RPL34B (Large ribosomal subunit protein eL34B) in Saccharomyces cerevisiae

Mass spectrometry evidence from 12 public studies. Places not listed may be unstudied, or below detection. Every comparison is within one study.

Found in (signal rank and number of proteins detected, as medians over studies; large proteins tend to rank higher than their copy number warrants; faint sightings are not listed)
- yeast bread (Triticum aestivum with Saccharomyces cerevisiae); no. 370 of 1400 (1 study)

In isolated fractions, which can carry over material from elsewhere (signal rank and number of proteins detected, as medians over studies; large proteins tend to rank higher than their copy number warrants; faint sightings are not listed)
- cultured cells, crude membranes; no. 33 of 3500 (1 study)
- cultured cells, carbonate-washed membranes; no. 55 of 2900 (1 study)
- cultured cells, vacuoles; no. 240 of 2000 (1 study)
- cultured cells, chromatin; no. 560 of 4300 (2 studies, 380 to 730)
- cultured cells, nucleus; no. 870 of 3400 (1 study)

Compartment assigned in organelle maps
- ribosome; yeast cells

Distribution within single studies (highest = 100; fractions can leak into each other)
- fractions of cultured cells: crude membranes 100, carbonate-washed membranes 82, whole 44, ER membranes, Rtn1 immunoisolation 19
- fractions of cultured cells: 50 kDa filter retentate 100, 30 kDa filter retentate 91, 100 kDa filter retentate 34

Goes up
- nitrogen limitation (C/N 30) vs carbon limitation [Saccharomyces cerevisiae chemostat cultures at dilution rate 0.2 per hour]: 2× (n=2)
- nitrogen limitation (C/N 50) vs carbon limitation [Saccharomyces cerevisiae chemostat cultures at dilution rate 0.2 per hour]: 3.1× (n=2)
- nitrogen limitation (C/N 115) vs carbon limitation [Saccharomyces cerevisiae chemostat cultures at dilution rate 0.2 per hour]: 4.3× (n=2)

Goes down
- replicatively aged vs young cells, both in normal 2% dextrose [whole-cell extracts of Saccharomyces cerevisiae cells sorted by replicative age]: 5.4× (n=3)

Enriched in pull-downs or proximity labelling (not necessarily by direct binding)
- Prp43-TAP pull-down vs untagged control pull-down [TAP pull-downs from Saccharomyces cerevisiae BY4741 cells grown in YPD]: 7.7× (n=4)

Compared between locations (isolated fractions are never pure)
- Elo3-isolated ER membranes vs whole cell lysate [Saccharomyces cerevisiae cells expressing Elo3 bait grown in SCD complete medium]: 7.2× lower (n=3)
- Rtn1-isolated ER membranes vs whole cell lysate [Saccharomyces cerevisiae cells expressing Rtn1 bait grown in SCD complete medium]: 7.5× lower (n=3)